CTSZ, Cathepsin Z, Homo sapiens (entries 1 to 255 of 1022)

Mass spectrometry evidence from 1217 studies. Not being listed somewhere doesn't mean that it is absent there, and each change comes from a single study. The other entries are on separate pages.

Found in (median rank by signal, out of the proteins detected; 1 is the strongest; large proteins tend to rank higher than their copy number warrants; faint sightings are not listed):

• microglia — no. 44 of 7200 (1 study)
• iPSC-derived microglia — no. 46 of 4800 (4 studies, 17 to 660)
• circulating osteoprogenitor cells — no. 92 of 2900 (1 study)
• macrophages — no. 110 of 3600 (2 studies, 70 to 140)
• tumor-associated macrophages — no. 130 of 4700 (2 studies, 110 to 140)
• iPSC-derived macrophages — no. 150 of 4500 (4 studies, 36 to 260)
• monocyte-derived macrophages — no. 180 of 3900 (10 studies, middle half 62 to 340)
• OMM2.3 cells — no. 180 of 3300 (1 study)
• kidney tubules — no. 240 of 5000 (1 study)
• lung adenocarcinoma cells — no. 260 of 5600 (3 studies, 190 to 670)
• induced hepatocytes — no. 270 of 5900 (1 study)
• blood outgrowth endothelial cells — no. 340 of 8300 (1 study)
• intermediate monocytes — no. 260 of 4100 (1 study)
• endothelial colony forming cells — no. 380 of 8300 (1 study)
• skin fibroblasts — no. 270 of 4100 (9 studies, middle half 200 to 990)
• cardiac endothelial cells — no. 400 of 8400 (1 study)
• primary hepatocytes — no. 320 of 4900 (3 studies, 320 to 640)
• rectal cancer — no. 300 of 4000 (1 study)
• metastatic pancreatic ductal adenocarcinoma tumor — no. 410 of 7000 (1 study)
• 3D intestinal model — no. 170 of 1100 (1 study)
• liver metastasis — no. 430 of 7000 (1 study)
• liver endothelial cells — no. 500 of 8400 (1 study)
• jejunum — no. 70 of 160 (1 study)
• lung endothelial cells — no. 500 of 8500 (1 study)
• jejunal enteroids — no. 450 of 6700 (1 study)
• podocytes — no. 280 of 2700 (2 studies, 210 to 360)
• aortic valve — no. 340 of 3800 (1 study)
• jejunal enterocytes — no. 440 of 6200 (1 study)
• lung alveoli — no. 240 of 1700 (1 study)
• low-grade serous ovarian cancer cells — no. 340 of 3400 (1 study)
• Merkel cell carcinoma xenograft tumor (Homo sapiens with Mus musculus) — no. 610 of 11000 (1 study)
• CuFi-5 cells — no. 360 of 3700 (1 study)
• epithelium overlying fibroblastic foci — no. 300 of 2500 (1 study)
• cultured adipocytes — no. 470 of 6000 (1 study)
• kidney endothelial cells — no. 570 of 8500 (1 study)
• bone marrow mesenchymal stromal cells — no. 430 of 4800 (2 studies, 71 to 790)
• MDA-MB-435 cells — no. 280 of 2000 (1 study)
• bile — no. 280 of 2000 (2 studies, 230 to 330)
• carotid artery — no. 230 of 1300 (2 studies, 200 to 250)
• ascending colon — no. 300 of 2300 (1 study)
• OMM2.5 cells — no. 370 of 3400 (1 study)
• fibroblasts — no. 490 of 5700 (4 studies, 210 to 3400)
• monocyte-derived mature dendritic cells — no. 410 of 3900 (1 study)
• thyroid gland — no. 420 of 4000 (3 studies, 360 to 870)
• aortic smooth muscle cells — no. 490 of 5300 (1 study)
• monocytes — no. 360 of 2900 (4 studies, 130 to 550)
• vertebra — no. 510 of 5700 (1 study)
• dermal interstitial fluid — no. 240 of 1300 (1 study)
• umbilical vein endothelial cells — no. 440 of 4100 (6 studies, 330 to 1900)
• monocytes (Homo sapiens with Zika virus) — no. 370 of 2800 (1 study)
• pelvis — no. 520 of 5400 (1 study)
• limbal epithelial stem cells — no. 450 of 4100 (1 study)
• skull — no. 460 of 4200 (2 studies, 250 to 670)
• coronary artery endothelial cells — no. 450 of 3900 (4 studies, 200 to 1100)
• dermal fibroblasts — no. 520 of 5300 (10 studies, middle half 290 to 630)
• AML blasts — no. 540 of 5800 (2 studies, 300 to 800)
• gingival epithelial cells — no. 240 of 1100 (1 study)
• mature scar — no. 270 of 1400 (1 study)
• dermal lymphatic endothelial cells — no. 500 of 4600 (1 study)
• 3D bone model — no. 420 of 3300 (1 study)
• brain endothelial cells — no. 670 of 8500 (1 study)
• jejunal mucosa — no. 590 of 6400 (1 study)
• leukemic stem/progenitor cells — no. 660 of 7800 (1 study)
• sonicate fluid — no. 320 of 1900 (2 studies, 270 to 370)
• Burkitt lymphoma tumor — no. 520 of 4900 (1 study)
• adipose tissue mast cells — no. 410 of 3000 (1 study)
• myoblasts (Homo sapiens with Zika virus) — no. 440 of 3300 (1 study)
• skin tumor — no. 610 of 6500 (1 study)
• HEK293A cells — no. 510 of 4400 (1 study)
• 3D intestinal model (Homo sapiens with Entamoeba histolytica) — no. 270 of 1200 (1 study)
• lung tumor — no. 600 of 5700 (4 studies, 450 to 740)
• BEAS-2B cells — no. 590 of 5100 (2 studies, 480 to 690)
• SNU-387 cells — no. 650 of 6300 (2 studies, 570 to 730)
• bone marrow — no. 510 of 3800 (2 studies, 340 to 680)
• SW480 cells — no. 680 of 6700 (8 studies, middle half 240 to 1400)
• 1411H cells — no. 380 of 2100 (1 study)
• stem cell-derived islets — no. 570 of 4700 (1 study)
• myocardium — no. 450 of 2800 (1 study)
• mature monocyte-derived dendritic cells — no. 520 of 3800 (1 study)
• colon goblet cells — no. 700 of 6800 (1 study)
• 786-O cells — no. 390 of 2200 (1 study)
• olfactory mucosa — no. 490 of 3300 (1 study)
• uterine fluid — no. 420 of 2400 (1 study)
• intestinal organoid monolayers (Homo sapiens with microbial community) — no. 690 of 6300 (1 study)
• hepatocyte spheroids — no. 490 of 3200 (3 studies, 390 to 590)
• blood neutrophils — no. 510 of 3500 (10 studies, middle half 390 to 540)
• SK-MEL-28 cells — no. 730 of 7000 (2 studies, 570 to 900)
• monocyte-derived mature dendritic cells (Homo sapiens with Human alphaherpesvirus 2) — no. 550 of 3900 (1 study)
• pancreatic tumor — no. 630 of 5100 (4 studies, 320 to 1300)
• monocyte-derived mature dendritic cells (Homo sapiens with Human alphaherpesvirus 1) — no. 550 of 3900 (1 study)
• RCC4 cells — no. 710 of 6300 (1 study)
• liver — no. 620 of 4700 (21 studies, middle half 360 to 940)
• skin mast cells — no. 490 of 2900 (1 study)
• QH cells — no. 540 of 3500 (1 study)
• tear fluid — no. 450 of 2400 (5 studies, 260 to 1600)
• monocyte-derived dendritic cells — no. 430 of 2100 (1 study)
• neutrophils — no. 520 of 3100 (4 studies, 360 to 1300)
• vitreous humor — no. 230 of 600 (4 studies, 170 to 290)
• melanoma tumor — no. 490 of 2700 (1 study)
• aqueous humor — no. 260 of 740 (6 studies, 210 to 320)
• astrocytes (Homo sapiens with Human immunodeficiency virus 1 with Severe acute respiratory syndrome coronavirus 2) — no. 700 of 5600 (1 study)
• NCI-H292 cells — no. 740 of 6000 (1 study)
• intestine — no. 470 of 2400 (2 studies, 89 to 840)
• ileum — no. 570 of 3500 (1 study)
• pancreatic cancer cell lines — no. 570 of 3500 (1 study)
• EA.hy926 cells — no. 860 of 7900 (2 studies, 440 to 1300)
• OCI-AML5 cells — no. 770 of 5900 (1 study)
• LX-2 cells — no. 860 of 7300 (2 studies, 830 to 880)
• femoral artery — no. 610 of 3600 (1 study)
• ARPE-19 cells — no. 820 of 6600 (2 studies, 540 to 1100)
• saliva — no. 280 of 780 (10 studies, middle half 240 to 360)
• subcutaneous adipose tissue — no. 640 of 3900 (3 studies, 550 to 1300)
• PEO1 cells — no. 810 of 6300 (1 study)
• HK-2 cells — no. 690 of 4600 (2 studies, 610 to 770)
• JHOC-5 cells — no. 860 of 6900 (2 studies, 700 to 1000)
• peripheral blood AML blasts — no. 780 of 5500 (1 study)
• thoracic aorta — no. 870 of 6800 (1 study)
• lymph node — no. 470 of 2000 (1 study)
• articular chondrocytes — no. 670 of 4000 (2 studies, 350 to 990)
• HLE-B3 cells — no. 730 of 4600 (1 study)
• head and neck squamous cell carcinoma tumor — no. 1000 of 9200 (1 study)
• CaOV3 cells — no. 760 of 5000 (1 study)
• urine — no. 360 of 1100 (11 studies, middle half 250 to 400)
• lung — no. 690 of 4000 (8 studies, middle half 460 to 810)
• N/TERT-1 keratinocytes — no. 900 of 6900 (1 study)
• kidney — no. 600 of 3100 (8 studies, middle half 410 to 810)
• cholangiocytes — no. 950 of 7500 (1 study)
• occipital artery — no. 710 of 4200 (1 study)
• pheochromocytoma cells — no. 660 of 3600 (1 study)
• proximal colon — no. 430 of 1600 (1 study)
• cardiac fibroblasts — no. 620 of 3200 (2 studies, 590 to 660)
• SU.86.86 cells — no. 980 of 7900 (1 study)
• hepatocytes — no. 660 of 3500 (7 studies, 540 to 800)
• peripheral blood mononuclear cells — no. 860 of 5900 (5 studies, 380 to 1600)
• astrocytes (Homo sapiens with Severe acute respiratory syndrome coronavirus 2) — no. 830 of 5600 (1 study)
• temporal artery — no. 720 of 4200 (1 study)
• MUTZ-3 cells — no. 720 of 4200 (1 study)
• amniotic fluid cells — no. 470 of 1800 (3 studies, 290 to 760)
• cerebrospinal fluid — no. 310 of 760 (26 studies, middle half 260 to 340)
• hepatocyte-like cells — no. 650 of 3300 (1 study)
• MNT-1 cells — no. 860 of 5800 (2 studies, 690 to 1000)
• dental pulp stem cells — no. 760 of 4400 (1 study)
• KYSE-270 cells — no. 1100 of 8300 (1 study)
• surgical drain fluid — no. 480 of 1700 (1 study)
• aortic endothelial cells — no. 920 of 6100 (2 studies, 580 to 1300)
• pancreatic β-like cell spheroids — no. 570 of 2400 (1 study)
• infrarenal aorta — no. 570 of 2300 (1 study)
• HSMM-C3 cells — no. 760 of 4100 (1 study)
• semen — no. 320 of 720 (1 study)
• distal colon — no. 470 of 1600 (1 study)
• colon mucosa — no. 730 of 3700 (4 studies, 670 to 990)
• mature monocyte-derived dendritic cells (Homo sapiens with human herpesvirus 1) — no. 730 of 3800 (1 study)
• THP-1 macrophages — no. 830 of 4800 (9 studies, middle half 670 to 1100)
• MFM223 and MDA-MB-231 cells — no. 1000 of 6900 (1 study)
• synovial fibroblasts — no. 770 of 4100 (2 studies, 550 to 980)
• granulosa cells — no. 760 of 4000 (4 studies, 650 to 2700)
• HUVEC — no. 950 of 6300 (6 studies, 390 to 1900)
• MM6 cells — no. 930 of 5900 (1 study)
• bone marrow plasma cells — no. 850 of 4900 (2 studies, 600 to 1100)
• gingival crevicular fluid (Homo sapiens with microbial community) — no. 600 of 2500 (1 study)
• breast milk — no. 260 of 460 (1 study)
• bronchoalveolar lavage fluid — no. 520 of 1800 (5 studies, 440 to 590)
• skin dermal-epidermal junction — no. 370 of 920 (1 study)
• NCI-H2030 cells — no. 920 of 5600 (2 studies, 570 to 1300)
• mobilized peripheral blood CD34+ cells — no. 1100 of 8300 (1 study)
• alveoli — no. 470 of 1400 (1 study)
• HepaRG cells — no. 590 of 2200 (3 studies, 580 to 1200)
• A1847 cells — no. 830 of 4400 (1 study)
• pancreatic stroma — no. 560 of 2000 (1 study)
• placenta barrier model — no. 1100 of 7000 (1 study)
• BLM cells — no. 1100 of 7700 (1 study)
• OVCAR-8 cells — no. 990 of 6000 (3 studies, 670 to 2800)
• nasal epithelium ALI culture — no. 830 of 4300 (1 study)
• SKM-1 cells — no. 980 of 6000 (1 study)
• CD34+ hematopoietic stem/progenitor cells — no. 1100 of 7000 (1 study)
• glomerulus — no. 490 of 1400 (5 studies, 360 to 1200)
• ovarian tumor — no. 1100 of 7300 (3 studies, 770 to 1100)
• Mono-Mac-6 cells — no. 1000 of 6000 (1 study)
• bone marrow mesenchymal stem cells — no. 810 of 4000 (3 studies, 600 to 3200)
• carotid atherosclerotic plaque — no. 710 of 3000 (2 studies, 700 to 720)
• small intestine epithelium — no. 380 of 890 (1 study)
• terminal ileum — no. 500 of 1500 (1 study)
• left ventricle myocardium — no. 680 of 2700 (2 studies, 340 to 1000)
• bone marrow stromal cells — no. 690 of 2800 (2 studies, 580 to 800)
• small airway — no. 670 of 2600 (1 study)
• ovarian carcinoma — no. 870 of 4400 (1 study)
• melanoma — no. 1100 of 7300 (3 studies, 260 to 1800)
• brain microvascular endothelial cells — no. 920 of 4900 (5 studies, 500 to 1200)
• exocrine pancreas parenchyma — no. 650 of 2500 (1 study)
• kidney tubular epithelial cells — no. 1300 of 9200 (1 study)
• vertebra bone marrow — no. 980 of 5400 (1 study)
• keratinocytes — no. 840 of 4000 (5 studies, 400 to 1100)
• mural thrombus — no. 560 of 1700 (1 study)
• fibroblastic foci — no. 600 of 2000 (2 studies, 290 to 910)
• blood plasma — no. 370 of 740 (4 studies, 130 to 820)
• iris — no. 710 of 2800 (1 study)
• peripheral blood leukemia cells — no. 1000 of 5600 (3 studies, 840 to 1400)
• astrocytes — no. 860 of 4000 (3 studies, 620 to 1800)
• mature monocyte-derived dendritic cells (Homo sapiens with human herpesvirus 2) — no. 840 of 3800 (1 study)
• honeycomb cyst airway — no. 810 of 3500 (1 study)
• medulla-derived Silk-Ovarioids — no. 330 of 580 (1 study)
• valve interstitial cells — no. 1200 of 7600 (1 study)
• SW1463 cells — no. 1300 of 8600 (1 study)
• nasal epithelium ALI culture (Homo sapiens with Severe acute respiratory syndrome coronavirus 2) — no. 900 of 4300 (1 study)
• colon — no. 910 of 4300 (9 studies, middle half 840 to 1000)
• Hs68 cells — no. 470 of 1200 (1 study)
• lens capsule — no. 370 of 700 (2 studies, 230 to 510)
• endometrium — no. 870 of 4000 (1 study)
• UPMM3 cells — no. 790 of 3200 (1 study)
• bile duct — no. 940 of 4600 (1 study)
• hESC-derived organoids — no. 1200 of 7200 (1 study)
• Huh7 cells (Homo sapiens with Dengue virus) — no. 600 of 1800 (1 study)
• MV4-11 cells — no. 1100 of 6300 (6 studies, 520 to 1400)
• alveolar type 2 epithelial cells — no. 710 of 2600 (1 study)
• oral squamous cell carcinoma tissue — no. 580 of 1700 (1 study)
• pericytes (Homo sapiens with Human immunodeficiency virus 1 with Severe acute respiratory syndrome coronavirus 2) — no. 1200 of 6500 (1 study)
• cardiac organoids — no. 1000 of 5200 (2 studies, 880 to 1200)
• TT cells — no. 1300 of 8100 (1 study)
• colorectal adenoma — no. 1000 of 5200 (2 studies, 890 to 1200)
• kidney cortex — no. 980 of 4600 (2 studies, 500 to 1400)
• glomeruli — no. 890 of 3800 (2 studies, 780 to 1000)
• colorectal tumor — no. 910 of 4000 (5 studies, 680 to 2500)
• adrenal gland — no. 1100 of 6300 (3 studies, 1100 to 1500)
• olfactory bulb — no. 840 of 3300 (1 study)
• mesenchymal stem cells — no. 1000 of 4800 (4 studies, 820 to 3300)
• bone marrow leukemic blasts — no. 680 of 2200 (1 study)
• pericytes (Homo sapiens with Severe acute respiratory syndrome coronavirus 2) — no. 1200 of 6500 (1 study)
• breast tumor — no. 940 of 4100 (7 studies, 280 to 1800)
• HT-29 cells — no. 1200 of 7100 (6 studies, 280 to 3200)
• IGROV1 cells — no. 1100 of 5200 (1 study)
• choroid plexus organoids — no. 1200 of 6300 (1 study)
• sputum — no. 630 of 1800 (3 studies, 490 to 1200)
• H441 cells — no. 1300 of 7600 (3 studies, 1200 to 3000)
• gastric cancer cell lines — no. 1300 of 7500 (1 study)
• gingival crevicular fluid — no. 440 of 880 (1 study)
• pleura — no. 1100 of 5500 (1 study)
• meibomian gland carcinoma cells — no. 920 of 3800 (1 study)
• synovial fluid — no. 330 of 490 (1 study)
• HBEC3-KT cells — no. 1000 of 4600 (1 study)
• neuroepithelial stem cells — no. 860 of 3200 (1 study)
• SK-BR-3 cells — no. 1000 of 4500 (2 studies, 580 to 1400)
• mitral valve — no. 830 of 3000 (1 study)
• proximal tubular epithelial cells — no. 1200 of 6400 (1 study)
• menstrual blood-derived mesenchymal stem cells — no. 550 of 1300 (1 study)
• thyroid — no. 680 of 1900 (3 studies, 640 to 750)
• pericytes — no. 1200 of 6500 (1 study)
• prostate cancer cells — no. 1400 of 8400 (2 studies, 1100 to 1700)
• RMG-1 cells — no. 780 of 2500 (1 study)
• BJ-5ta cells — no. 1200 of 6400 (1 study)
• HBLAK cells — no. 770 of 2400 (1 study)
• PANC-1 and stellate cell co-culture — no. 740 of 2200 (1 study)
• AC16 cells — no. 1300 of 6500 (2 studies, 1200 to 1300)
• A431 cells — no. 1200 of 6200 (4 studies, 300 to 1500)
• THP-1 cells — no. 1000 of 4400 (19 studies, middle half 650 to 1200)
• K029A cells — no. 1300 of 6600 (1 study)